prcB, Proteasome subunit beta in Streptomyces coelicolor

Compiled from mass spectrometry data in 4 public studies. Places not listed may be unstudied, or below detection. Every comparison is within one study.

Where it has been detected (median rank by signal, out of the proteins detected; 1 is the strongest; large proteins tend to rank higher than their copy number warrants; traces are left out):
cultured cells — no. 180 of 1900 (4 studies, 110 to 580)

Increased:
mycelium of Streptomyces coelicolor M145 from batch fermentations | 41 h vs 29 h after inoculation (after vs before phosphate depletion) | 2.9x (n=3)
mycelium of Streptomyces coelicolor M1152 from batch fermentations | 65 h vs 33 h after inoculation (after vs before phosphate depletion) | 2.3x (n=3)